== Camk2a, Calcium/calmodulin-dependent protein kinase type II subunit alpha in Rattus norvegicus ==

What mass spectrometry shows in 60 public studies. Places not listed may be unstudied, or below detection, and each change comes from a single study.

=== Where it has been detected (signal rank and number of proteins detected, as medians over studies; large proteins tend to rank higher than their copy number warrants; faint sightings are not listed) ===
nucleus accumbens; #25 of 5900 (2 studies, 20 to 30)
neocortex; #24 of 3300 (1 study)
medial amygdala; #32 of 4500 (1 study)
hippocampus; #33 of 4000 (11 studies, middle half 16 to 83)
medial prefrontal cortex; #36 of 4500 (1 study)
cerebral cortex; #63 of 3900 (1 study)
frontal cortex; #84 of 5800 (2 studies, 46 to 120)
brain; #92 of 3200 (9 studies, middle half 48 to 130)
lateral septum; #160 of 3800 (1 study)
visual cortex; #120 of 1900 (1 study)
spinal dorsal horn; #210 of 1700 (1 study)
cerebellum molecular layer; #540 of 5100 (1 study)
gastrocnemius muscle; #160 of 400 (1 study)
plantaris muscle; #360 of 1100 (1 study)
cerebellar white matter; #770 of 4900 (1 study)
spinal cord; #990 of 6200 (3 studies, 680 to 1700)
cortical neurons; #780 of 3300 (2 studies, 760 to 800)
skeletal muscle; #720 of 2600 (2 studies, 500 to 940)
tibialis anterior muscle; #380 of 640 (1 study)
cardiomyocytes; #1100 of 5500 (1 study)
spleen; #830 of 2600 (1 study)
muscle; #660 of 1400 (1 study)
bone marrow mesenchymal stromal cells; #2000 of 7300 (1 study)
testis; #1800 of 4200 (2 studies, 1700 to 2000)
heart; #2100 of 4400 (5 studies, 1200 to 3400)
lung; #2000 of 3900 (2 studies, 1000 to 3000)
kidney; #2600 of 6500 (2 studies, 2100 to 3200)
trigeminal ganglion; #2600 of 4800 (1 study)
neurointermediate lobe of pituitary; #3900 of 7400 (2 studies, 2700 to 5100)
primitive heart tube; #4700 of 7100 (1 study)

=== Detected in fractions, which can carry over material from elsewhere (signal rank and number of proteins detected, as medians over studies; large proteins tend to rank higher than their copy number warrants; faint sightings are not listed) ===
hippocampus, synaptosomes; #5 of 2100 (1 study)
frontal cortex, synaptosomes; #24 of 6700 (1 study)
striatum, membranes; #24 of 2400 (1 study)
brain, synaptic vesicles; #55 of 2300 (2 studies, 29 to 81)
prefrontal cortex, synaptosomes; #76 of 1800 (1 study)
cultured neurons, membranes; #95 of 2300 (1 study)
hippocampus, synaptoneurosomes; #130 of 3800 (1 study)
prefrontal cortex, non-synaptic mitochondria; #180 of 960 (1 study)

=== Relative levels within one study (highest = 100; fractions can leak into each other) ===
brain 100, skeletal muscle 8, spleen 4, lung 3, down to kidney 1
skeletal muscle 100, lung 64, testis 38, kidney 17

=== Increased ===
membrane-enriched fraction of rat L6 myoblast cell line differentiated into myotubes; 1 day of differentiation vs undifferentiated myoblasts: 1.8-fold (n=3)
membrane-enriched fraction of rat L6 myoblast cell line differentiated into myotubes; 3 days of differentiation vs undifferentiated myoblasts: 2.9-fold (n=3)
membrane-enriched fraction of rat L6 myoblast cell line differentiated into myotubes; 7-day myotubes vs undifferentiated myoblasts: 3.2-fold (n=3)

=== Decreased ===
right brain hemisphere of postnatal day 7 Wistar rat pups; hypoxia-ischemia with placebo vs sham surgery: 1.9-fold (n=12)
hippocampus of 8.5-month-old male rats; NHE6 knockout vs wild type: 1.4-fold (n=7)
neonatal rat ventricular myocytes in culture; Tbx18 transduction vs GFP transduction: 2-fold (n=5)

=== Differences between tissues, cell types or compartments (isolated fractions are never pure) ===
Rattus norvegicus brain; synaptic vesicle fraction vs synaptosome fraction: 2.3-fold lower (n=3)
Rattus norvegicus; brain vs liver: quantified only in brain (n=3)
Rattus norvegicus; kidney vs lung: 2.8-fold lower (n=8, technical repeats)
Rattus norvegicus; lung vs kidney: 3.5-fold higher (n=4)
Rattus norvegicus; skeletal muscle vs liver, both fresh frozen: quantified only in muscle frozen (n=4)
Rattus norvegicus; skeletal muscle vs heart: 8.4-fold higher (n=8, technical repeats)
Rattus norvegicus; leg muscle vs kidney: 6.4-fold higher (n=4)
Rattus norvegicus; testis vs kidney: 2.3-fold higher (n=4)

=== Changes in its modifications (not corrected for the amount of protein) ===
S145 phosphorylation (P11275): brain of adult male Sprague-Dawley rats; polymyxin B (1.0 mg/kg, 1 h) vs vehicle: 5.7-fold higher (n=5)
S25 phosphorylation (P11275): brain of adult male Sprague-Dawley rats; polymyxin B (1.0 mg/kg, 1 h) vs vehicle: 5.4-fold higher (n=5)
T337 phosphorylation (P11275): differentiated rat L6 myotubes; thapsigargin vs untreated: quantified only in thapsigargin (n=4)